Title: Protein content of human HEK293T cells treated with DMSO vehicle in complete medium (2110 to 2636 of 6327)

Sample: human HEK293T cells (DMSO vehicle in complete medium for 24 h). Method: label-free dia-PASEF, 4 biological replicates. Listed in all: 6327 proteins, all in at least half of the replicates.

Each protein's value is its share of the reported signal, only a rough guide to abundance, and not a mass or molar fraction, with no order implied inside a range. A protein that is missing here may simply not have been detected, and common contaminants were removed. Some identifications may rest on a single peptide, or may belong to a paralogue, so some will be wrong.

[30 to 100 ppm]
Alpha- and gamma-adaptin-binding protein p34 (AAGAB); Protein AATF (AATF); Medium-chain specific acyl-CoA dehydrogenase, mitochondrial (ACADM); Acetyl-CoA acetyltransferase, cytosolic (ACAT2); Golgi resident protein GCP60 (ACBD3); Adrenocortical dysplasia protein homolog (ACD); Cytosolic acyl coenzyme A thioester hydrolase (ACOT7); Adhesion G protein-coupled receptor E5 (ADGRE5); Alcohol dehydrogenase class-3 (ADH5); Adenosine kinase (ADK); Aftiphilin (AFTPH); Angiogenic factor with G patch and FHA domains 1 (AGGF1); Acylglycerol kinase, mitochondrial (AGK); S-adenosylhomocysteine hydrolase-like protein 1 (AHCYL1); Activator of 90 kDa heat shock protein ATPase homolog 1 (AHSA1); CD166 antigen (ALCAM); Delta-1-pyrroline-5-carboxylate synthase (ALDH18A1); RNA demethylase ALKBH5 (ALKBH5); Centrosome-associated protein ALMS1 (ALMS1); Activating molecule in BECN1-regulated autophagy protein 1 (AMBRA1); AMP deaminase 2 (AMPD2); Anaphase-promoting complex subunit 15 (ANAPC15); Anillin (ANLN); AP-3 complex subunit sigma-1 (AP3S1); Amyloid-beta precursor protein (APP); ADP-ribosylation factor GTPase-activating protein 3 (ARFGAP3); Rho GTPase-activating protein 18 (ARHGAP18); Rho guanine nucleotide exchange factor 6 (ARHGEF6); Armadillo repeat-containing protein 1 (ARMC1).
Actin-related protein 2/3 complex subunit 1B (ARPC1B); Asparagine synthetase [glutamine-hydrolyzing] (ASNS); Putative Polycomb group protein ASXL2 (ASXL2); ATPase family AAA domain-containing protein 3A (ATAD3A); ATPase family AAA domain-containing protein 3B (ATAD3B); Autophagy-related protein 16-1 (ATG16L1); Cysteine protease ATG4B (ATG4B); Autophagy-related protein 9A (ATG9A); Sodium/potassium-transporting ATPase subunit beta-3 (ATP1B3); ATP synthase F(0) complex subunit k, mitochondrial (ATP5MK); V-type proton ATPase subunit C 1 (ATP6V1C1); V-type proton ATPase subunit E 1 (ATP6V1E1); Ataxin-1-like (ATXN1L); Small ribosomal subunit protein mS38 (AURKAIP1); BRISC and BRCA1-A complex member 1 (BABAM1); BRISC and BRCA1-A complex member 2 (BABAM2); Transcription regulator protein BACH1 (BACH1); BAG family molecular chaperone regulator 1 (BAG1); BAR/IMD domain-containing adapter protein 2-like 1 (BAIAP2L1); BCL11 transcription factor A (BCL11A); B-cell CLL/lymphoma 7 protein family member B (BCL7B); B-cell CLL/lymphoma 7 protein family member C (BCL7C); Protein bicaudal D homolog 2 (BICD2); Biliverdin reductase A (BLVRA); Polycomb complex protein BMI-1 (BMI1); Ribosome biogenesis protein BMS1 homolog (BMS1); Vesicle transport protein SEC20 (BNIP1); Protein aurora borealis (BORA); BLOC-1-related complex subunit 8 (BORCS8).
3'(2'),5'-bisphosphate nucleotidase 1 (BPNT1); Bromodomain-containing protein 2 (BRD2); Bromodomain-containing protein 3 (BRD3); Breast cancer metastasis-suppressor 1-like protein (BRMS1L); Mitotic checkpoint serine/threonine-protein kinase BUB1 beta (BUB1B); Uncharacterized protein C11orf96 (C11orf96); Multifunctional protein CAD (CAD); Calcium/calmodulin-dependent protein kinase type II subunit gamma (CAMK2G); Carbonyl reductase [NADPH] 1 (CBR1); Chromobox protein homolog 2 (CBX2); Coiled-coil domain-containing protein 102A (CCDC102A); Coiled-coil domain-containing protein 186 (CCDC186); Coiled-coil domain-containing protein 28A (CCDC28A); Coiled-coil domain-containing protein 28B (CCDC28B); Cyclin-K (CCNK); CD276 antigen (CD276); Membrane cofactor protein (CD46); CD81 antigen (CD81); Serine/threonine-protein kinase MRCK alpha (CDC42BPA); Cerebellar degeneration-related protein 2 (CDR2); Cerebellar degeneration-related protein 2-like (CDR2L); CCAAT/enhancer-binding protein zeta (CEBPZ); Chromatin remodeling regulator CECR2 (CECR2); Centrosomal protein of 97 kDa (CEP97); Cilia- and flagella-associated protein 97 (CFAP97); Chromodomain-helicase-DNA-binding protein 4 (CHD4); Calcineurin B homologous protein 1 (CHP1); Corepressor interacting with RBPJ 1 (CIR1); Cbp/p300-interacting transactivator 1 (CITED1).
Centriolin (CNTRL); Coatomer subunit beta' (COPB2); Coatomer subunit epsilon (COPE); COP9 signalosome complex subunit 8 (COPS8); Cytochrome c oxidase subunit 7A2, mitochondrial (COX7A2); Copine-3 (CPNE3); Cleavage and polyadenylation specificity factor subunit 4 (CPSF4); Cleavage and polyadenylation specificity factor subunit 7 (CPSF7); Cyclic AMP-responsive element-binding protein 5 (CREB5); CREB-regulated transcription coactivator 3 (CRTC3); Very large A-kinase anchor protein (CRYBG3); Quinone oxidoreductase-like protein 1 (CRYZL1); Citrate synthase, mitochondrial (CS); RNA polymerase II subunit A C-terminal domain phosphatase (CTDP1); Catenin alpha-1 (CTNNA1); Beta-catenin-like protein 1 (CTNNBL1); Lysosomal protective protein (CTSA); Cytoplasmic tRNA 2-thiolation protein 2 (CTU2); CUE domain-containing protein 1 (CUEDC1); Homeobox protein cut-like 1 (CUX1); Coxsackievirus and adenovirus receptor (CXADR); Cytochrome b5 (CYB5A); Disabled homolog 2 (DAB2); DDB1- and CUL4-associated factor 5 (DCAF5); mRNA-decapping enzyme 1A (DCP1A); Dynactin subunit 1 (DCTN1); DCN1-like protein 5 (DCUN1D5); Protein DDI1 homolog 2 (DDI2); Probable ATP-dependent RNA helicase DDX10 (DDX10).
ATP-dependent RNA helicase DDX19B (DDX19B); Probable ATP-dependent RNA helicase DDX27 (DDX27); Probable ATP-dependent RNA helicase DDX41 (DDX41); Probable ATP-dependent RNA helicase DDX52 (DDX52); Probable ATP-dependent RNA helicase DDX6 (DDX6); Pre-mRNA-splicing factor ATP-dependent RNA helicase DHX16 (DHX16); ATP-dependent DNA/RNA helicase DHX36 (DHX36); Protein diaphanous homolog 3 (DIAPH3); H/ACA ribonucleoprotein complex subunit DKC1 (DKC1); Dihydrolipoyl dehydrogenase, mitochondrial (DLD); DnaJ homolog subfamily C member 24 (DNAJC24); Dynamin-binding protein (DNMBP); Dihydropyrimidinase-related protein 5 (DPYSL5); Desmoplakin (DSP); D-aminoacyl-tRNA deacylase 1 (DTD1); Dystrobrevin alpha (DTNA); Thymidylate kinase (DTYMK); tRNA-dihydrouridine(47) synthase [NAD(P)(+)]-like (DUS3L); Dynein light chain 1, cytoplasmic (DYNLL1); Histone-lysine N-methyltransferase EHMT1 (EHMT1); Interferon-induced, double-stranded RNA-activated protein kinase (EIF2AK2); Translation initiation factor eIF2B subunit epsilon (EIF2B5); Eukaryotic translation initiation factor 2 subunit 3 (EIF2S3); Eukaryotic translation initiation factor 3 subunit L (EIF3L); Eukaryotic translation initiation factor 3 subunit M (EIF3M); Eukaryotic translation initiation factor 4 gamma 2 (EIF4G2); ER membrane protein complex subunit 10 (EMC10); Histone acetyltransferase p300 (EP300); Enhancer of polycomb homolog 1 (EPC1).
DNA excision repair protein ERCC-6 (ERCC6); Glutamate-rich protein 5 (ERICH5); ERO1-like protein alpha (ERO1A); S-formylglutathione hydrolase (ESD); Eukaryotic peptide chain release factor subunit 1 (ETF1); Exosome complex component RRP41 (EXOSC4); Protein NOXP20 (FAM114A1); Protein FAM162A (FAM162A); Protein FAM168A (FAM168A); Protein FAM193B (FAM193B); Protein FAM219A (FAM219A); Protein FAM222B (FAM222B); Phenylalanine--tRNA ligase beta subunit (FARSB); Fibrillin-2 (FBN2); F-box only protein 30 (FBXO30); F-box only protein 7 (FBXO7); Flap endonuclease 1 (FEN1); Fumarate hydratase, mitochondrial (FH); FH1/FH2 domain-containing protein 1 (FHOD1); Peptidyl-prolyl cis-trans isomerase FKBP1B (FKBP1B); FK506-binding protein-like (FKBPL); Fragile X messenger ribonucleoprotein 1 (FMR1); Forkhead box protein J3 (FOXJ3); Forkhead box protein K2 (FOXK2); Fascin (FSCN1); GRB2-associated-binding protein 1 (GAB1); Transcription factor GATA-6 (GATA6); Glutamine amidotransferase-like class 1 domain-containing protein 1 (GATD1); Rab GDP dissociation inhibitor alpha (GDI1).
Gem-associated protein 2 (GEMIN2); Gem-associated protein 8 (GEMIN8); ATPase GET3 (GET3); FAD-linked sulfhydryl oxidase ALR (GFER); ADP-ribosylation factor-binding protein GGA3 (GGA3); Beta-galactosidase (GLB1); Glucocorticoid modulatory element-binding protein 1 (GMEB1); GMP synthase [glutamine-hydrolyzing] (GMPS); Guanine nucleotide-binding protein G(s) subunit alpha isoforms XLas (GNAS); Golgi-associated PDZ and coiled-coil motif-containing protein (GOPC); Aspartate aminotransferase, cytoplasmic (GOT1); Aspartate aminotransferase, mitochondrial (GOT2); Cell surface A33 antigen (GPA33); G patch domain-containing protein 2-like (GPATCH2L); G protein-regulated inducer of neurite outgrowth 1 (GPRIN1); General transcription factor 3C polypeptide 3 (GTF3C3); GTP-binding protein 1 (GTPBP1); Guanylate kinase (GUK1); Intracellular hyaluronan-binding protein 4 (HABP4); Hydroxyacylglutathione hydrolase, mitochondrial (HAGH); Histidine--tRNA ligase, cytoplasmic (HARS1); Hyaluronan synthase 1 (HAS1); Holocytochrome c-type synthase (HCCS); Lymphoid-specific helicase (HELLS); Protein HEXIM2 (HEXIM2); Abasic site processing protein HMCES (HMCES); Hyaluronan mediated motility receptor (HMMR); Heterogeneous nuclear ribonucleoprotein L-like (HNRNPLL); Isoleucine--tRNA ligase, cytoplasmic (IARS1).
Insulin-degrading enzyme (IDE); Intraflagellar transport protein 43 homolog (IFT43); Intraflagellar transport-associated protein (IFTAP); Integrin-linked kinase-associated serine/threonine phosphatase 2C (ILKAP); Protein ILRUN (ILRUN); Inhibitor of growth protein 2 (ING2); INO80 complex subunit C (INO80C); INO80 complex subunit E (INO80E); Phosphatidylinositol 3,4,5-trisphosphate 5-phosphatase 2 (INPPL1); Integrator complex subunit 12 (INTS12); IQCJ-SCHIP1 readthrough transcript protein (IQCJ-SCHIP1/SCHIP1); Probable E3 ubiquitin-protein ligase IRF2BPL (IRF2BPL); IST1 homolog (IST1); Inosine triphosphate pyrophosphatase (ITPA); Junctional adhesion molecule C (JAM3); Transcription factor JunD (JUND); Kinesin-like protein KIF11 (KIF11); Kinesin-like protein KIF18B (KIF18B); Kinesin-like protein KIF23 (KIF23); Chromosome-associated kinesin KIF4A (KIF4A); Kin of IRRE-like protein 1 (KIRREL1); Kinesin light chain 3 (KLC3); Histone-lysine N-methyltransferase 2A (KMT2A); Histone-lysine N-methyltransferase 2D (KMT2D); Importin subunit alpha-5 (KPNA1); Importin subunit alpha-3 (KPNA4); KRR1 small subunit processome component homolog (KRR1); Keratin, type II cytoskeletal 8 (KRT8); Laminin subunit gamma-1 (LAMC1).
Ragulator complex protein LAMTOR1 (LAMTOR1); Ribosomal biogenesis protein LAS1L (LAS1L); Galectin-3-binding protein (LGALS3BP); Legumain (LGMN); LIM domain only protein 7 (LMO7); Prolow-density lipoprotein receptor-related protein 1 (LRP1); Leucine-rich PPR motif-containing protein, mitochondrial (LRPPRC); Lipolysis-stimulated lipoprotein receptor (LSR); Leukotriene A-4 hydrolase (LTA4H); Macoilin (MACO1); Mitotic spindle assembly checkpoint protein MAD1 (MAD1L1); Melanoma-associated antigen D2 (MAGED2); Protein mago nashi homolog (MAGOH); Mastermind-like protein 1 (MAML1); Mitogen-activated protein kinase kinase kinase 20 (MAP3K20); Mitogen-activated protein kinase kinase kinase 7 (MAP3K7); Microtubule-associated protein 9 (MAP9); C-Jun-amino-terminal kinase-interacting protein 3 (MAPK8IP3); S-adenosylmethionine synthase isoform type-2 (MAT2A); Methyl-CpG-binding domain protein 2 (MBD2); Germinal-center associated nuclear protein (MCM3AP); DNA replication licensing factor MCM6 (MCM6); Mediator of RNA polymerase II transcription subunit 26 (MED26); Mediator of RNA polymerase II transcription subunit 30 (MED30); tRNA N(3)-cytidine methyltransferase METTL2B (METTL2B); MHC class I polypeptide-related sequence A (MICA); MICAL-like protein 1 (MICALL1); Calcium uptake protein 1, mitochondrial (MICU1); Protein ENL (MLLT1).
Protein AF-10 (MLLT10); Mannose-6-phosphate isomerase (MPI); M-phase-specific PLK1-interacting protein (MPLKIP); Myosin phosphatase Rho-interacting protein (MPRIP); MORF4 family-associated protein 1-like 1 (MRFAP1L1); Large ribosomal subunit protein mL53 (MRPL53); Large ribosomal subunit protein mL62 (MRPL58); Large ribosomal subunit protein mL66 (MRPS18A); Small ribosomal subunit protein bS1m (MRPS28); Small ribosomal subunit protein mS34 (MRPS34); Myocardin-related transcription factor A (MRTFA); DNA mismatch repair protein Msh3 (MSH3); Methionine-R-sulfoxide reductase B3 (MSRB3); Mitochondrial fission regulator 1 (MTFR1); Maturin (MTURN); Putative nascent polypeptide-associated complex subunit alpha-like protein (NACA4P); Nucleus accumbens-associated protein 1 (NACC1); Nicotinamide phosphoribosyltransferase (NAMPT); N-acetylneuraminate-9-phosphate synthase (NANS); Neuron navigator 1 (NAV1); Condensin complex subunit 1 (NCAPD2); Condensin complex subunit 3 (NCAPG); Nuclear receptor coactivator 2 (NCOA2); Nuclear receptor coactivator 5 (NCOA5); Neuronal calcium sensor 1 (NCS1); Protein NDRG3 (NDRG3); Cytochrome c oxidase subunit NDUFA4 (NDUFA4); NADH dehydrogenase [ubiquinone] 1 alpha subcomplex assembly factor 3 (NDUFAF3); Nebulette (NEBL).
Ribosome quality control complex subunit NEMF (NEMF); Transcriptional repressor NF-X1 (NFX1); Neugrin (NGRN); Uncharacterized protein NKAPD1 (NKAPD1); Notchless protein homolog 1 (NLE1); Nucleolar complex protein 3 homolog (NOC3L); Nucleolar protein 3 (NOL3); Nucleolar protein 4-like (NOL4L); Histone-lysine N-methyltransferase, H3 lysine-36 specific (NSD1); Vesicle-fusing ATPase (NSF); RNA cytosine C(5)-methyltransferase NSUN2 (NSUN2); Oxidized purine nucleoside triphosphate hydrolase (NUDT1); Diphosphoinositol polyphosphate phosphohydrolase 3-beta (NUDT11); Cleavage and polyadenylation specificity factor subunit 5 (NUDT21); Nucleoporin NUP42 (NUP42); Ornithine aminotransferase, mitochondrial (OAT); Obg-like ATPase 1 (OLA1); Ubiquitin thioesterase OTUB1 (OTUB1); Deubiquitinase OTUD6B (OTUD6B); Succinyl-CoA:3-ketoacid coenzyme A transferase 1, mitochondrial (OXCT1); Oxidation resistance protein 1 (OXR1); Serine/threonine-protein kinase PAK 1 (PAK1); Serine/threonine-protein kinase PAK 4 (PAK4); Protein PAT1 homolog 1 (PATL1); mRNA (2'-O-methyladenosine-N(6)-)-methyltransferase (PCIF1); Pericentrin (PCNT); Programmed cell death 6-interacting protein (PDCD6IP); Myomegalin (PDE4DIP); Pyruvate dehydrogenase E1 component subunit alpha, somatic form, mitochondrial (PDHA1).
Sister chromatid cohesion protein PDS5 homolog B (PDS5B); Inactive tyrosine-protein kinase PEAK1 (PEAK1); Peroxisomal membrane protein PEX14 (PEX14); Phosphoribosylformylglycinamidine synthase (PFAS); 6-phosphogluconate dehydrogenase, decarboxylating (PGD); Phosphopentomutase (PGM2); Membrane-associated progesterone receptor component 2 (PGRMC2); Polyhomeotic-like protein 2 (PHC2); Histone lysine demethylase PHF8 (PHF8); Protein PIMREG (PIMREG); Phosphatidylinositol transfer protein beta isoform (PITPNB); Presequence protease, mitochondrial (PITRM1); Plakophilin-4 (PKP4); Putative phospholipase B-like 2 (PLBD2); Pleckstrin homology domain-containing family A member 5 (PLEKHA5); Pyridoxal phosphate homeostasis protein (PLPBP); DNA-directed RNA polymerases I and III subunit RPAC1 (POLR1C); DNA-directed RNA polymerase I subunit RPA49 (POLR1E); DNA-directed RNA polymerases I, II, and III subunit RPABC3 (POLR2H); DNA-directed RNA polymerases I, II, and III subunit RPABC5 (POLR2L); Ribonucleases P/MRP protein subunit POP1 (POP1); POU domain, class 3, transcription factor 2 (POU3F2); Protein phosphatase 1B (PPM1B); Protein phosphatase methylesterase 1 (PPME1); Serine/threonine-protein phosphatase PP1-beta catalytic subunit (PPP1CB); Serine/threonine-protein phosphatase PP1-gamma catalytic subunit (PPP1CC); Protein phosphatase 1 regulatory subunit 12C (PPP1R12C); RelA-associated inhibitor (PPP1R13L); Protein phosphatase 1 regulatory subunit 7 (PPP1R7).
Serine/threonine-protein phosphatase 2A catalytic subunit alpha isoform (PPP2CA); Serine/threonine-protein phosphatase 2A catalytic subunit beta isoform (PPP2CB); Serine/threonine-protein phosphatase 4 regulatory subunit 3A (PPP4R3A); Serine/threonine-protein phosphatase 4 regulatory subunit 3B (PPP4R3B); Serine/threonine-protein phosphatase 5 (PPP5C); Serine/threonine-protein phosphatase 6 regulatory subunit 2 (PPP6R2); U4/U6 small nuclear ribonucleoprotein Prp31 (PRPF31); U4/U6 small nuclear ribonucleoprotein Prp4 (PRPF4); Pre-mRNA-processing-splicing factor 8 (PRPF8); Protein PRR14L (PRR14L); Proline-rich protein 3 (PRR3); Protein PRRC1 (PRRC1); Proteasome subunit alpha type-2 (PSMA2); Proteasome subunit alpha type-6 (PSMA6); Proteasome subunit beta type-2 (PSMB2); Proteasome subunit beta type-3 (PSMB3); Proteasome subunit beta type-5 (PSMB5); 26S proteasome non-ATPase regulatory subunit 11 (PSMD11); 26S proteasome non-ATPase regulatory subunit 6 (PSMD6); Proline/serine-rich coiled-coil protein 1 (PSRC1); Prostaglandin F2 receptor negative regulator (PTGFRN); Tyrosine-protein phosphatase non-receptor type 11 (PTPN11); Tyrosine-protein phosphatase non-receptor type 12 (PTPN12); Poly(U)-binding-splicing factor PUF60 (PUF60); Pyrroline-5-carboxylate reductase 2 (PYCR2); Glycogen phosphorylase, liver form (PYGL); E3 ubiquitin-protein ligase RAD18 (RAD18); Double-strand-break repair protein rad21 homolog (RAD21); RNA guanine-N7 methyltransferase activating subunit (RAMAC).
Ran-binding protein 10 (RANBP10); Ribonucleoprotein PTB-binding 1 (RAVER1); Ribosomal biogenesis factor (RBIS); RNA-binding protein 5 (RBM5); Protein RCC2 (RCC2); RAB11-binding protein RELCH (RELCH); Replication factor C subunit 2 (RFC2); Refilin-B (RFLNB); Regulatory factor X-associated protein (RFXAP); Ribonuclease H2 subunit A (RNASEH2A); E3 ubiquitin-protein ligase RNF146 (RNF146); E3 ubiquitin-protein ligase RNF25 (RNF25); E3 ubiquitin-protein ligase BRE1B (RNF40); RNA-binding protein RO60 (RO60); RPA-interacting protein (RPAIN); RRP12-like protein (RRP12); Ribosomal RNA-processing protein 8 (RRP8); RNA transcription, translation and transport factor protein (RTRAF); SUMO-activating enzyme subunit 1 (SAE1); Sterile alpha motif domain-containing protein 1 (SAMD1); Histone deacetylase complex subunit SAP30 (SAP30); Secretory carrier-associated membrane protein 1 (SCAMP1); Secretory carrier-associated membrane protein 2 (SCAMP2); SCY1-like protein 2 (SCYL2); Syndecan-2 (SDC2); Succinate dehydrogenase [ubiquinone] iron-sulfur subunit, mitochondrial (SDHB); Protein SEC13 homolog (SEC13); Septin-11 (SEPTIN11); Septin-2 (SEPTIN2).
Probable helicase senataxin (SETX); Endophilin-B1 (SH3GLB1); Endophilin-B2 (SH3GLB2); SH3 domain-containing kinase-binding protein 1 (SH3KBP1); Sharpin (SHARPIN); SUMO-interacting motif-containing protein 1 (SIMC1); Paired amphipathic helix protein Sin3b (SIN3B); Homeobox protein SIX4 (SIX4); Solute carrier family 12 member 2 (SLC12A2); ADP/ATP translocase 2 (SLC25A5); Anion exchange protein 2 (SLC4A2); SWI/SNF-related matrix-associated actin-dependent regulator of chromatin subfamily A member 4 (SMARCA4); SWI/SNF complex subunit SMARCC1 (SMARCC1); SWI/SNF-related matrix-associated actin-dependent regulator of chromatin subfamily E member 1 (SMARCE1); Structural maintenance of chromosomes protein 2 (SMC2); Structural maintenance of chromosomes protein 4 (SMC4); Nonsense-mediated mRNA decay factor SMG9 (SMG9); Staphylococcal nuclease domain-containing protein 1 (SND1); U5 small nuclear ribonucleoprotein 40 kDa protein (SNRNP40); U11/U12 small nuclear ribonucleoprotein 48 kDa protein (SNRNP48); Small nuclear ribonucleoprotein Sm D1 (SNRPD1); Small nuclear ribonucleoprotein E (SNRPE); Sorting nexin-1 (SNX1); Sorting nexin-2 (SNX2); Spermatogenesis-associated protein 33 (SPATA33); Spermatogenesis-associated serine-rich protein 2 (SPATS2); Spectrin beta chain, non-erythrocytic 1 (SPTBN1); Signal recognition particle subunit SRP68 (SRP68); Signal recognition particle subunit SRP72 (SRP72).
SS18-like protein 2 (SS18L2); Signal transducing adapter molecule 2 (STAM2); Serine/threonine-protein kinase 4 (STK4); Spermatid perinuclear RNA-binding protein (STRBP); Syntaxin-6 (STX6); Succinate--CoA ligase [ADP/GDP-forming] subunit alpha, mitochondrial (SUCLG1); FACT complex subunit SPT16 (SUPT16H); Synergin gamma (SYNRG); Translational activator of cytochrome c oxidase 1 (TACO1); Transcription initiation factor TFIID subunit 12 (TAF12); TBC1 domain family member 15 (TBC1D15); TBC1 domain family member 5 (TBC1D5); Transcription factor 12 (TCF12); Ribosome quality control complex subunit TCF25 (TCF25); Testis-expressed protein 264 (TEX264); Transcription factor AP-4 (TFAP4); Transferrin receptor protein 1 (TFRC); Transmembrane emp24 domain-containing protein 10 (TMED10); Transportin-1 (TNPO1); Trinucleotide repeat-containing gene 6A protein (TNRC6A); Tensin-3 (TNS3); TOM1-like protein 2 (TOM1L2); DNA topoisomerase 2-beta (TOP2B); Torsin-1A-interacting protein 2 (TOR1AIP2); TOX high mobility group box family member 2 (TOX2); Apoptosis-stimulating of p53 protein 2 (TP53BP2); E3 ubiquitin-protein ligase TRIM65 (TRIM65); Cdc42-interacting protein 4 (TRIP10); tRNA methyltransferase 10 homolog C (TRMT10C).
Pseudouridylate synthase TRUB1 (TRUB1); Tubulin--tyrosine ligase-like protein 12 (TTLL12); Tubulin alpha chain-like 3 (TUBAL3); Tubulin beta-2A chain (TUBB2A); Tuftelin (TUFT1); Thioredoxin-like protein 1 (TXNL1); Ubiquitin-associated domain-containing protein 1 (UBAC1); Ubiquitin-conjugating enzyme E2 T (UBE2T); Ubiquitin-like protein 5 (UBL5); Ubiquitin-like domain-containing CTD phosphatase 1 (UBLCP1); Nucleolar transcription factor 1 (UBTF); Ubiquitin carboxyl-terminal hydrolase isozyme L5 (UCHL5); Protein unc-45 homolog A (UNC45A); Regulator of nonsense transcripts 2 (UPF2); Regulator of nonsense transcripts 3A (UPF3A); Cytochrome b-c1 complex subunit 2, mitochondrial (UQCRC2); Ubiquitin carboxyl-terminal hydrolase 1 (USP1); Ubiquitin carboxyl-terminal hydrolase 14 (USP14); Utrophin (UTRN); Vesicle-associated membrane protein-associated protein A (VAPA); Synaptic vesicle membrane protein VAT-1 homolog (VAT1); Transcription cofactor vestigial-like protein 4 (VGLL4); Vacuolar protein sorting-associated protein 37C (VPS37C); Vesicle transport through interaction with t-SNAREs homolog 1A (VTI1A); Putative WAS protein family homolog 3 (WASH3P/WASH2P); WD repeat-containing protein 48 (WDR48); WD repeat-containing protein 70 (WDR70); Methylosome protein WDR77 (WDR77); Wolframin (WFS1).
Protein Wiz (WIZ); Serine/threonine-protein kinase WNK3 (WNK3); Exportin-1 (XPO1); Protein YAE1 homolog (YAE1); YY1-associated factor 2 (YAF2); Splicing factor YJU2 (YJU2); YTH domain-containing protein 1 (YTHDC1); YTH domain-containing family protein 1 (YTHDF1); Zinc finger C2HC domain-containing protein 1A (ZC2HC1A); Zinc finger CCCH domain-containing protein 10 (ZC3H10); Palmitoyltransferase ZDHHC5 (ZDHHC5); AN1-type zinc finger protein 2B (ZFAND2B); AN1-type zinc finger protein 3 (ZFAND3); Zinc finger C3H1 domain-containing protein (ZFC3H1); mRNA decay activator protein ZFP36L2 (ZFP36L2); Zinc finger protein 37 homolog (ZFP37); Zinc finger CCCH-type with G patch domain-containing protein (ZGPAT); Zinc finger MYM-type protein 3 (ZMYM3); Zinc finger MYM-type protein 4 (ZMYM4); Zinc finger protein 140 (ZNF140); Zinc finger protein 217 (ZNF217); Zinc finger protein 22 (ZNF22); Zinc finger protein 286A (ZNF286A); Zinc finger protein 384 (ZNF384); Zinc finger protein 48 (ZNF48); Zinc finger protein 512 (ZNF512); E3 ubiquitin-protein ligase ZNF598 (ZNF598); Zinc finger protein 644 (ZNF644); Zinc finger protein 668 (ZNF668).
Zinc finger protein 688 (ZNF688); Zinc finger protein 691 (ZNF691); Zinc finger protein 8 (ZNF8); Zinc finger HIT domain-containing protein 3 (ZNHIT3); Box C/D snoRNA protein 1 (ZNHIT6).